Title: Thioredoxin-like fold domain-containing protein (NCU02547) in Neurospora crassa [V5IQS2]

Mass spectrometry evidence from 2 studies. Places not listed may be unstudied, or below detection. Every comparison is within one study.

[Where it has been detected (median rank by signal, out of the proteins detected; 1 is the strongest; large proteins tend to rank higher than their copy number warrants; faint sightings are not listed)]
- mycelium [#940 of 3600 (1 study)]
- conidia [#1100 of 3600 (1 study)]
- cultured cells [#1700 of 3600 (1 study)]